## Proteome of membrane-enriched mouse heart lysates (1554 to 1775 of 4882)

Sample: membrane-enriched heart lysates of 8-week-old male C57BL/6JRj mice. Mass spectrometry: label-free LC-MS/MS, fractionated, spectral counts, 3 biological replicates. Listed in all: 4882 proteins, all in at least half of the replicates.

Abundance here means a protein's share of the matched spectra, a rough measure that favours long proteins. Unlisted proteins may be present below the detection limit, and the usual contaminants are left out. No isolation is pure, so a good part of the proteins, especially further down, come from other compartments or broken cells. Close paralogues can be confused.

Mitochondrial adenyl nucleotide antiporter SLC25A24 (Slc25a24) [Q8BMD8]: 110 ppm, known location: mitochondrion; Casein kinase II subunit alpha (Csnk2a1) [Q60737]: 110 ppm, known location: nucleus; Dedicator of cytokinesis protein 9 (Dock9) [Q8BIK4]: 110 ppm, known location: endomembrane system; Obscurin-like protein 1 (Obsl1) [D3YYU8]: 110 ppm, known location: cytoplasm and perinuclear region; Alpha-aminoadipic semialdehyde dehydrogenase (Aldh7a1) [Q9DBF1]: 110 ppm, known location: cytoplasm and cytosol; ELKS/Rab6-interacting/CAST family member 1 (Erc1) [Q99MI1]: 110 ppm, known location: cytoplasm and cytoskeleton; Plexin-D1 (Plxnd1) [Q3UH93]: 110 ppm, known location: cell membrane and cell projection; Large ribosomal subunit protein mL40 (Mrpl40) [Q9Z2Q5]: 110 ppm, known location: mitochondrion; Probable D-lactate dehydrogenase, mitochondrial (Ldhd) [Q7TNG8]: 110 ppm, known location: mitochondrion; Leiomodin-2 (Lmod2) [Q3UHZ5]: 110 ppm, known location: cytoplasm and myofibril; Corrinoid adenosyltransferase MMAB (Mmab) [Q9D273]: 110 ppm, known location: mitochondrion; Reactive oxygen species modulator 1 (Romo1) [P60603]: 110 ppm, known location: mitochondrion; Serum paraoxonase/lactonase 3 (Pon3) [Q62087]: 110 ppm, known location: secreted and extracellular space; Eukaryotic peptide chain release factor GTP-binding subunit ERF3A (Gspt1) [Q8R050]: 110 ppm; Proteasome activator complex subunit 2 (Psme2) [P97372]: 100 ppm; RNA-binding protein 14 (Rbm14) [Q8C2Q3]: 100 ppm, known location: nucleus and nucleolus; Leucine--tRNA ligase, cytoplasmic (Lars1) [Q8BMJ2]: 100 ppm, known location: cytoplasm; Golgi resident protein GCP60 (Acbd3) [Q8BMP6]: 100 ppm, known location: Golgi and mitochondrion; AP-3 complex subunit delta-1 (Ap3d1) [O54774]: 100 ppm, known location: cytoplasm and Golgi; Tetratricopeptide repeat protein 38 (Ttc38) [A3KMP2]: 100 ppm; Methionine--tRNA ligase, cytoplasmic (Mars1) [Q68FL6]: 100 ppm, known location: cytoplasm and cytosol; NAD-dependent protein deacetylase sirtuin-2 (Sirt2) [Q8VDQ8]: 100 ppm, known location: nucleus and cytoplasm; Beta-2-syntrophin (Sntb2) [Q61235]: 100 ppm, known location: membrane and cytoplasmic vesicle; 3'(2'),5'-bisphosphate nucleotidase 1 (Bpnt1) [Q9Z0S1]: 100 ppm; S-methyl-5'-thioadenosine phosphorylase (Mtap) [Q9CQ65]: 100 ppm, known location: cytoplasm and nucleus; Pinin (Pnn) [O35691]: 100 ppm, known location: nucleus and cell junction; Copper transport protein ATOX1 (Atox1) [O08997]: 100 ppm; Nicotinamide/nicotinic acid mononucleotide adenylyltransferase 3 (Nmnat3) [Q99JR6]: 100 ppm, known location: mitochondrion; Sodium/potassium-transporting ATPase subunit alpha-4 (Atp1a4) [Q9WV27]: 100 ppm, known location: cell membrane.
Large ribosomal subunit protein uL2m (Mrpl2) [Q9D773]: 100 ppm, known location: mitochondrion; NAD(P)H-hydrate epimerase (Naxe) [Q8K4Z3]: 100 ppm, known location: mitochondrion and secreted; Protein HTATIP2 (Htatip2) [Q9Z2G9]: 100 ppm, known location: cytoplasm; Large ribosomal subunit protein uL14 (Rpl23) [P62830]: 100 ppm, known location: cytoplasm; Tyrosine-protein kinase JAK1 (Jak1) [P52332]: 100 ppm, known location: endomembrane system; Vesicle-associated membrane protein 3 (Vamp3) [P63024]: 100 ppm, known location: early endosome membrane and recycling endosome membrane; Transmembrane emp24 domain-containing protein 4 (Tmed4) [Q8R1V4]: 100 ppm, known location: endoplasmic reticulum; Myosin-11 (Myh11) [O08638]: 100 ppm, known location: melanosome and cytoplasm; Ras-related protein Rab-3A (Rab3a) [P63011]: 100 ppm, known location: cytoplasm and cytosol; Reticulon-2 (Rtn2) [O70622]: 100 ppm, known location: endoplasmic reticulum and sarcoplasmic reticulum membrane; F-box only protein 40 (Fbxo40) [P62932]: 100 ppm, known location: cytoplasm; UBX domain-containing protein 6 (Ubxn6) [Q99PL6]: 100 ppm, known location: cytoplasm and cytosol; Solute carrier family 12 member 4 (Slc12a4) [Q9JIS8]: 100 ppm, known location: cell membrane; ATP synthase subunit s, mitochondrial (Dmac2l) [Q9CRA7]: 100 ppm, known location: mitochondrion; Phosphatidylinositol transfer protein alpha isoform (Pitpna) [P53810]: 100 ppm, known location: cytoplasm and nucleus; Rho GTPase-activating protein 1 (Arhgap1) [Q5FWK3]: 100 ppm, known location: cytoplasm; Complement component C1q receptor (Cd93) [O89103]: 100 ppm, known location: cell membrane; Coronin-1B (Coro1b) [Q9WUM3]: 100 ppm, known location: cytoplasm and cytoskeleton; Fermitin family homolog 3 (Fermt3) [Q8K1B8]: 100 ppm, known location: cell projection and podosome; Phosphatidate cytidylyltransferase, mitochondrial (Tamm41) [Q3TUH1]: 100 ppm, known location: mitochondrion; Eukaryotic translation initiation factor 3 subunit F (Eif3f) [Q9DCH4]: 100 ppm, known location: cytoplasm; Signal transducer and activator of transcription 5B (Stat5b) [P42232]: 100 ppm, known location: cytoplasm and nucleus; Ectonucleoside triphosphate diphosphohydrolase 1 (Entpd1) [P55772]: 100 ppm, known location: membrane and caveola; FAD-linked sulfhydryl oxidase ALR (Gfer) [P56213]: 100 ppm, known location: mitochondrion; Leucine-rich repeat-containing protein 1 (Lrrc1) [Q80VQ1]: 100 ppm, known location: cytoplasm and membrane; DENN domain-containing protein 4C (Dennd4c) [A6H8H2]: 100 ppm, known location: cytoplasmic vesicle membrane and cell membrane; Adapter Sh3bgrl (Sh3bgrl) [Q9JJU8]: 100 ppm, known location: cytoplasm and cytosol; Fibulin-5 (Fbln5) [Q9WVH9]: 100 ppm, known location: secreted and extracellular space; Filamin-A-interacting protein 1 (Filip1) [Q9CS72]: 100 ppm, known location: cytoplasm and cytoskeleton.
Eukaryotic translation initiation factor 2 subunit 2 (Eif2s2) [Q99L45]: 100 ppm, known location: cytoplasm and cytosol; Myristoylated alanine-rich C-kinase substrate (Marcks) [P26645]: 100 ppm, known location: cell membrane and cytoplasm; Heterogeneous nuclear ribonucleoprotein A/B (Hnrnpab) [Q99020]: 100 ppm, known location: nucleus and cytoplasm; Inosine triphosphate pyrophosphatase (Itpa) [Q9D892]: 100 ppm, known location: cytoplasm; Formin-like protein 1 (Fmnl1) [Q9JL26]: 100 ppm, known location: cytoplasm and cell membrane; Estradiol 17-beta-dehydrogenase 11 (Hsd17b11) [Q9EQ06]: 100 ppm, known location: endoplasmic reticulum and lipid droplet; Sphingomyelin phosphodiesterase 2 (Smpd2) [O70572]: 100 ppm, known location: cell membrane; Metalloreductase STEAP3 (Steap3) [Q8CI59]: 100 ppm, known location: endosome membrane; 5'-nucleotidase domain-containing protein 3 (Nt5dc3) [Q3UHB1]: 100 ppm; Leucine-rich repeat-containing protein 39 (Lrrc39) [Q8BGI7]: 100 ppm, known location: cytoplasm and myofibril; Dual specificity mitogen-activated protein kinase kinase 2 (Map2k2) [Q63932]: 100 ppm, known location: cytoplasm and membrane; (E3-independent) E2 ubiquitin-conjugating enzyme UBE2O (Ube2o) [Q6ZPJ3]: 100 ppm, known location: cytoplasm and nucleus; PDZ and LIM domain protein 3 (Pdlim3) [O70209]: 100 ppm, known location: cytoplasm and myofibril; Cullin-2 (Cul2) [Q9D4H8]: 100 ppm, known location: nucleus; Serine/threonine-protein kinase PAK 2 (Pak2) [Q8CIN4]: 100 ppm, known location: cytoplasm and nucleus; Serine-threonine kinase receptor-associated protein (Strap) [Q9Z1Z2]: 100 ppm, known location: cytoplasm and nucleus; Thioredoxin-related transmembrane protein 4 (Tmx4) [Q8C0L0]: 100 ppm, known location: nucleus and endoplasmic reticulum; Protein LZIC (Lzic) [Q8K3C3]: 100 ppm; Receptor-type tyrosine-protein phosphatase mu (Ptprm) [P28828]: 100 ppm, known location: cell membrane; Serine/arginine-rich splicing factor 3 (Srsf3) [P84104]: 100 ppm, known location: nucleus and cytoplasm; Peroxiredoxin-4 (Prdx4) [O08807]: 100 ppm, known location: cytoplasm and endoplasmic reticulum; Actin-like protein 6A (Actl6a) [Q9Z2N8]: 100 ppm, known location: nucleus; Casein kinase I isoform alpha (Csnk1a1) [Q8BK63]: 100 ppm, known location: cytoplasm and cytoskeleton; Major urinary protein 18 (Mup18/Mup6/Mup11) [A2BIM8]: 100 ppm, known location: secreted; ER membrane protein complex subunit 3 (Emc3) [Q99KI3]: 99 ppm, known location: endoplasmic reticulum; Probable arginine--tRNA ligase, mitochondrial (Rars2) [Q3U186]: 99 ppm, known location: mitochondrion; Mitochondrial import inner membrane translocase subunit Tim10 (Timm10) [P62073]: 99 ppm, known location: mitochondrion; Glutamyl aminopeptidase (Enpep) [P16406]: 99 ppm, known location: cell membrane; Serine/threonine-protein kinase TNNI3K (Tnni3k) [Q5GIG6]: 99 ppm, known location: nucleus and cytoplasm.
Dehydrogenase/reductase SDR family member 11 (Dhrs11) [Q3U0B3]: 99 ppm, known location: secreted; Ras-related protein Rab-5B (Rab5b) [P61021]: 99 ppm, known location: cell membrane and early endosome membrane; Beta-centractin (Actr1b) [Q8R5C5]: 99 ppm, known location: cytoplasm and cytoskeleton; Coronin-1A (Coro1a) [O89053]: 99 ppm, known location: cytoplasm and cytoskeleton; Calcium/calmodulin-dependent protein kinase type II subunit alpha (Camk2a) [P11798]: 99 ppm, known location: cytoplasm and synapse; Microfibril-associated glycoprotein 4 (Mfap4) [Q9D1H9]: 99 ppm, known location: secreted and extracellular space; Eukaryotic translation initiation factor 3 subunit M (Eif3m) [Q99JX4]: 99 ppm, known location: cytoplasm; Elongation factor 1-beta (Eef1b) [O70251]: 99 ppm; RelA-associated inhibitor (Ppp1r13l) [Q5I1X5]: 99 ppm, known location: cytoplasm and nucleus; NADPH:adrenodoxin oxidoreductase, mitochondrial (Fdxr) [Q61578]: 98 ppm, known location: mitochondrion; Dual E2 ubiquitin-conjugating enzyme/E3 ubiquitin-protein ligase BIRC6 (Birc6) [O88738]: 98 ppm, known location: Golgi and endosome; Cold shock domain-containing protein E1 (Csde1) [Q91W50]: 98 ppm, known location: cytoplasm and stress granule; Large ribosomal subunit protein eL28 (Rpl28) [P41105]: 98 ppm, known location: cytoplasm; Progranulin (Grn) [P28798]: 98 ppm, known location: secreted and lysosome; Large ribosomal subunit protein mL44 (Mrpl44) [Q9CY73]: 98 ppm, known location: mitochondrion; Heterogeneous nuclear ribonucleoprotein A0 (Hnrnpa0) [Q9CX86]: 98 ppm, known location: nucleus; Nuclear migration protein nudC (Nudc) [O35685]: 97 ppm, known location: cytoplasm and cytoskeleton; Formin-like protein 3 (Fmnl3) [Q6ZPF4]: 97 ppm, known location: cytoplasm and cell membrane; Epidermal growth factor receptor (Egfr) [Q01279]: 97 ppm, known location: cell membrane and endoplasmic reticulum; Thy-1 membrane glycoprotein (Thy1) [P01831]: 97 ppm, known location: cell membrane; Retinol-binding protein 1 (Rbp1) [Q00915]: 97 ppm, known location: cytoplasm and lipid droplet; Small ribosomal subunit protein mS23 (Mrps23) [Q8VE22]: 97 ppm, known location: mitochondrion; Mitochondrial import inner membrane translocase subunit Tim9 (Timm9) [Q9WV98]: 97 ppm, known location: mitochondrion; Optic atrophy 3 protein homolog (Opa3) [Q505D7]: 97 ppm, known location: mitochondrion; Small ribosomal subunit protein mS34 (Mrps34) [Q9JIK9]: 97 ppm, known location: mitochondrion; Large ribosomal subunit protein eL20 (Rpl18a) [P62717]: 97 ppm, known location: cytoplasm; Syntaxin-4 (Stx4) [P70452]: 97 ppm, known location: cell membrane and cell projection; Acylphosphatase-2 (Acyp2) [P56375]: 97 ppm; Hsc70-interacting protein (St13) [Q99L47]: 97 ppm, known location: cytoplasm.
Myeloid-associated differentiation marker (Myadm) [O35682]: 96 ppm, known location: membrane; Delta-aminolevulinic acid dehydratase (Alad) [P10518]: 96 ppm, known location: cytoplasm and cytosol; Mitogen-activated protein kinase kinase kinase 20 (Map3k20) [Q9ESL4]: 96 ppm, known location: cytoplasm and nucleus; Proteasome subunit alpha type-3 (Psma3) [O70435]: 96 ppm, known location: cytoplasm and nucleus; Integrin beta-5 (Itgb5) [O70309]: 96 ppm, known location: cell membrane; Multimerin-2 (Mmrn2) [A6H6E2]: 96 ppm, known location: secreted and extracellular space; Toll-interacting protein (Tollip) [Q9QZ06]: 96 ppm, known location: cytoplasm and endosome; Ubiquinol-cytochrome c reductase complex assembly factor 2 (Uqcc2) [Q9CQY6]: 96 ppm, known location: mitochondrion; von Willebrand factor A domain-containing protein 1 (Vwa1) [Q8R2Z5]: 96 ppm, known location: secreted and extracellular space; Dynein light chain 2, cytoplasmic (Dynll2) [Q9D0M5]: 96 ppm, known location: cytoplasm and cytoskeleton; Phenylalanine--tRNA ligase alpha subunit (Farsa) [Q8C0C7]: 96 ppm, known location: cytoplasm; Prostaglandin E synthase 3 (Ptges3) [Q9R0Q7]: 96 ppm, known location: cytoplasm; Tyrosine--tRNA ligase, mitochondrial (Yars2) [Q8BYL4]: 96 ppm, known location: mitochondrion; Hsp90 co-chaperone Cdc37 (Cdc37) [Q61081]: 95 ppm, known location: cytoplasm; Secretory carrier-associated membrane protein 3 (Scamp3) [O35609]: 95 ppm, known location: membrane; Amino acid transporter heavy chain SLC3A2 (Slc3a2) [P10852]: 95 ppm, known location: apical cell membrane and cell membrane; Endoplasmic reticulum membrane protein complex subunit 7 (Emc7) [Q9EP72]: 95 ppm, known location: endoplasmic reticulum; Procollagen-lysine,2-oxoglutarate 5-dioxygenase 1 (Plod1) [Q9R0E2]: 95 ppm, known location: rough endoplasmic reticulum membrane; Muscular LMNA-interacting protein (Mlip) [Q5FW52]: 95 ppm, known location: nucleus and pml body; Oxaloacetate tautomerase FAHD1, mitochondrial (Fahd1) [Q8R0F8]: 95 ppm, known location: mitochondrion and cytoplasm; PDZ and LIM domain protein 4 (Pdlim4) [P70271]: 95 ppm, known location: cytoplasm and cytoskeleton; Butyrophilin-like protein 9 (Btnl9) [Q8BJE2]: 95 ppm, known location: membrane; Platelet-derived growth factor receptor beta (Pdgfrb) [P05622]: 95 ppm, known location: cell membrane and cytoplasmic vesicle; Podocalyxin (Podxl) [Q9R0M4]: 95 ppm, known location: apical cell membrane and cell projection; Transcription elongation factor, mitochondrial (Tefm) [Q5SSK3]: 94 ppm, known location: mitochondrion; Cytochrome c oxidase subunit 7A2, mitochondrial (Cox7a2) [P48771]: 94 ppm, known location: mitochondrion; Bisphosphoglycerate mutase (Bpgm) [P15327]: 94 ppm; SWI/SNF complex subunit SMARCC2 (Smarcc2) [Q6PDG5]: 94 ppm, known location: nucleus; Polyunsaturated fatty acid lipoxygenase ALOX12 (Alox12) [P39655]: 94 ppm, known location: cytoplasm and cytosol.
3-mercaptopyruvate sulfurtransferase (Mpst) [Q99J99]: 94 ppm, known location: cytoplasm and mitochondrion; Inactive hydroxysteroid dehydrogenase-like protein 1 (Hsdl1) [Q8BTX9]: 94 ppm, known location: mitochondrion; Large ribosomal subunit protein eL27 (Rpl27) [P61358]: 94 ppm, known location: cytoplasm and cytosol; Glutamine synthetase (Glul) [P15105]: 94 ppm, known location: cytoplasm and cytosol; Collagen alpha-1(XIV) chain (Col14a1) [Q80X19]: 94 ppm, known location: secreted and extracellular space; Glutathione reductase, mitochondrial (Gsr) [P47791]: 94 ppm, known location: mitochondrion and cytoplasm; Anamorsin (Ciapin1) [Q8WTY4]: 94 ppm, known location: cytoplasm and nucleus; 26S proteasome non-ATPase regulatory subunit 13 (Psmd13) [Q9WVJ2]: 94 ppm; Eukaryotic translation initiation factor 3 subunit E (Eif3e) [P60229]: 94 ppm, known location: cytoplasm and nucleus; Spartin (Spart) [Q8R1X6]: 93 ppm, known location: cytoplasm and midbody; Chloride intracellular channel protein 1 (Clic1) [Q9Z1Q5]: 93 ppm, known location: nucleus and cytoplasm; Heterogeneous nuclear ribonucleoprotein U-like protein 1 (Hnrnpul1) [Q8VDM6]: 93 ppm, known location: nucleus; SAP domain-containing ribonucleoprotein (Sarnp) [Q9D1J3]: 93 ppm, known location: nucleus; Protein EFR3 homolog A (Efr3a) [Q8BG67]: 93 ppm, known location: cell membrane and cytoplasm; Tight junction protein 2 (Tjp2) [Q9Z0U1]: 93 ppm, known location: cell junction and adherens junction; Succinate dehydrogenase cytochrome b560 subunit, mitochondrial (Sdhc) [Q9CZB0]: 93 ppm, known location: mitochondrion; Alkaline phosphatase, tissue-nonspecific isozyme (Alpl) [P09242]: 93 ppm, known location: cell membrane and extracellular vesicle membrane; Thioredoxin, mitochondrial (Txn2) [P97493]: 93 ppm, known location: mitochondrion; Gamma-soluble NSF attachment protein (Napg) [Q9CWZ7]: 93 ppm, known location: membrane and Golgi; Protein SEC13 homolog (Sec13) [Q9D1M0]: 93 ppm, known location: cytoplasmic vesicle and copii-coated vesicle membrane; Mannosyl-oligosaccharide glucosidase (Mogs) [Q80UM7]: 92 ppm, known location: endoplasmic reticulum; Xaa-Pro aminopeptidase 1 (Xpnpep1) [Q6P1B1]: 92 ppm, known location: cytoplasm and cytosol; Importin subunit alpha-3 (Kpna4) [O35343]: 92 ppm, known location: cytoplasm and nucleus; Protein phosphatase PTC7 homolog (Pptc7) [Q6NVE9]: 92 ppm, known location: mitochondrion; ADP-ribosylation factor GTPase-activating protein 2 (Arfgap2) [Q99K28]: 92 ppm, known location: cytoplasm and Golgi; Glutathione S-transferase Mu 5 (Gstm5) [P48774]: 92 ppm, known location: cytoplasm; Calponin-3 (Cnn3) [Q9DAW9]: 92 ppm; Heterogeneous nuclear ribonucleoprotein F (Hnrnpf) [Q9Z2X1]: 92 ppm, known location: nucleus and nucleoplasm; CYFIP-related Rac1 interactor B (Cyrib) [Q921M7]: 92 ppm, known location: membrane and mitochondrion.
NHL repeat-containing protein 2 (Nhlrc2) [Q8BZW8]: 92 ppm, known location: cytoplasm and cytosol; Caprin-1 (Caprin1) [Q60865]: 92 ppm, known location: cytoplasm and cytoplasmic ribonucleoprotein granule; Immunoglobulin heavy constant mu (Ighm) [P01872]: 92 ppm, known location: secreted and cell membrane; Core histone macro-H2A.2 (Macroh2a2) [Q8CCK0]: 92 ppm, known location: nucleus and chromosome; Neural cell adhesion molecule 1 (Ncam1) [P13595]: 92 ppm, known location: cell membrane; Rho guanine nucleotide exchange factor 2 (Arhgef2) [Q60875]: 92 ppm, known location: cytoplasm and cytoskeleton; Dipeptidyl peptidase 4 (Dpp4) [P28843]: 92 ppm, known location: secreted and cell membrane; RNA binding motif protein, X-linked-like-1 (Rbmxl1) [Q91VM5]: 92 ppm, known location: nucleus; Peroxiredoxin-like 2A (Prxl2a) [Q9CYH2]: 92 ppm, known location: cytoplasm and secreted; Carbonic anhydrase 4 (Ca4) [Q64444]: 92 ppm, known location: cell membrane; Kinesin-like protein KIF1C (Kif1c) [O35071]: 92 ppm, known location: cytoplasm and cytoskeleton; Ephrin type-A receptor 4 (Epha4) [Q03137]: 92 ppm, known location: cell membrane and cell projection; Large ribosomal subunit protein bL12m (Mrpl12) [Q9DB15]: 91 ppm, known location: mitochondrion; PDZ and LIM domain protein 7 (Pdlim7) [Q3TJD7]: 91 ppm, known location: cytoplasm and cytoskeleton; Adenosine 5'-monophosphoramidase HINT3 (Hint3) [Q9CPS6]: 91 ppm, known location: cytoplasm and nucleus; Beta-parvin (Parvb) [Q9ES46]: 91 ppm, known location: cell junction and focal adhesion; Hematopoietic progenitor cell antigen CD34 (Cd34) [Q64314]: 91 ppm, known location: membrane; Signal peptidase complex subunit 2 (Spcs2) [Q9CYN2]: 91 ppm, known location: endoplasmic reticulum; Protein FAM136A (Fam136a) [Q9CR98]: 91 ppm; Phosphatidylinositol-glycan-specific phospholipase D (Gpld1) [O70362]: 91 ppm, known location: secreted; Serum paraoxonase/arylesterase 2 (Pon2) [Q62086]: 91 ppm, known location: membrane; Homer protein homolog 2 (Homer2) [Q9QWW1]: 91 ppm, known location: cytoplasm and cell membrane; Protein S100-A11 (S100a11) [P50543]: 90 ppm, known location: cytoplasm and nucleus; Myosin regulatory light polypeptide 9 (Myl9) [Q9CQ19]: 90 ppm, known location: cytoplasm and cytoskeleton; Cytoplasmic dynein 1 light intermediate chain 2 (Dync1li2) [Q6PDL0]: 90 ppm, known location: cytoplasm and cytoskeleton; Vacuolar protein-sorting-associated protein 25 (Vps25) [Q9CQ80]: 90 ppm, known location: cytoplasm and endosome membrane; S-adenosylhomocysteine hydrolase-like protein 1 (Ahcyl1) [Q80SW1]: 90 ppm, known location: endoplasmic reticulum and cytoplasm; Nucleolar RNA helicase 2 (Ddx21) [Q9JIK5]: 90 ppm, known location: nucleus and nucleolus; Thioredoxin-related transmembrane protein 1 (Tmx1) [Q8VBT0]: 90 ppm, known location: endoplasmic reticulum and mitochondrion.
Pleckstrin (Plek) [Q9JHK5]: 90 ppm; Very-long-chain enoyl-CoA reductase (Tecr) [Q9CY27]: 90 ppm, known location: endoplasmic reticulum; ER membrane protein complex subunit 8 (Emc8) [O70378]: 90 ppm, known location: endoplasmic reticulum; Leukemia inhibitory factor receptor (Lifr) [P42703]: 90 ppm, known location: cell membrane and secreted; Long-chain fatty acid transport protein 4 (Slc27a4) [Q91VE0]: 89 ppm, known location: endoplasmic reticulum; Polymerase delta-interacting protein 2 (Poldip2) [Q91VA6]: 89 ppm, known location: mitochondrion and nucleus; Ubiquitin carboxyl-terminal hydrolase 24 (Usp24) [B1AY13]: 89 ppm; Enoyl-CoA hydratase domain-containing protein 2, mitochondrial (Echdc2) [Q3TLP5]: 89 ppm, known location: mitochondrion; Ubiquitin-protein ligase E3A (Ube3a) [O08759]: 89 ppm, known location: cytoplasm and nucleus; NADH dehydrogenase (ubiquinone) complex I, assembly factor 6 (Ndufaf6) [A2AIL4]: 89 ppm, known location: mitochondrion; Cytosolic acyl coenzyme A thioester hydrolase (Acot7) [Q91V12]: 89 ppm, known location: cytoplasm and cytosol; Microtubule-associated protein RP/EB family member 2 (Mapre2) [Q8R001]: 89 ppm, known location: cytoplasm and cytoskeleton; Large ribosomal subunit protein bL27m (Mrpl27) [Q99N92]: 89 ppm, known location: mitochondrion; Beta-1-syntrophin (Sntb1) [Q99L88]: 89 ppm, known location: cell membrane and sarcolemma; Mitochondrial import receptor subunit TOM34 (Tomm34) [Q9CYG7]: 89 ppm, known location: cytoplasm and mitochondrion; RUN and FYVE domain-containing protein 1 (Rufy1) [Q8BIJ7]: 89 ppm, known location: early endosome membrane; Proteasome subunit beta type-2 (Psmb2) [Q9R1P3]: 88 ppm, known location: cytoplasm and nucleus; SH3 domain-binding glutamic acid-rich protein (Sh3bgr) [Q9WUZ7]: 88 ppm; Alcohol dehydrogenase 1 (Adh1) [P00329]: 88 ppm, known location: cytoplasm.